## RNA 3'-terminal phosphate cyclase (rtca) in Danio rerio

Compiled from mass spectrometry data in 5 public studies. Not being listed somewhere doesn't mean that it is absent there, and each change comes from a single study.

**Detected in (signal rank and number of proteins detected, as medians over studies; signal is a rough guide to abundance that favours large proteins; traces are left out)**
- embryo; #550 of 3800 (1 study)
- PAC2 cells; #2600 of 6400 (1 study)
- larval trunk; #3400 of 5700 (1 study)
- sperm; #3100 of 4700 (1 study)
- ventricle; #3400 of 5000 (1 study)

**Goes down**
- day 28 (late stationary phase) vs day 4 (early exponential phase), in zebrafish PAC2 embryonic cell line cultured cells: 2.2-fold (n=3)